== RHTO_04965, Translation machinery-associated protein 16 in Rhodotorula toruloides ==

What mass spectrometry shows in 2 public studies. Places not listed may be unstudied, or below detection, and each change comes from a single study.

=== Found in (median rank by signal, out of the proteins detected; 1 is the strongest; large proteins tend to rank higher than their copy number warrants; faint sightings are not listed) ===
• cultured cells: rank 750 of 2000 (1 study)

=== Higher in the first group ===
• Rhodotorula toruloides cells grown on xylose in batch bioreactors; 168 h late stationary phase vs 48 h exponential phase: 1.9-fold (n=3)

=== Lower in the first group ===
• Rhodotorula toruloides CCT 7815 cells grown in batch bioreactors in chemically defined mineral medium; xylose vs glucose as carbon source, exponential phase: 6.7-fold (n=2)